== Cricetulus griseus I79_003456 Anaphase-promoting complex subunit 1 [G3H008] ==

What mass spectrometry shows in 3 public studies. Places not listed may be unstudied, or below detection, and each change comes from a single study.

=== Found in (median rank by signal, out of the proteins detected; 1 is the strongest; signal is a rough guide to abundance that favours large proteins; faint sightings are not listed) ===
- CHO-K1 cells | #810 of 4400 (3 studies, 800 to 1800)
- CHO-K1GS cells | #1500 of 4700 (1 study)

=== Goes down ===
- stationary phase (168 h) vs exponential growth phase (96 h), in non-antibody-producing CHO-K1GS cells grown in shake-flask culture: 1.7x (n=4)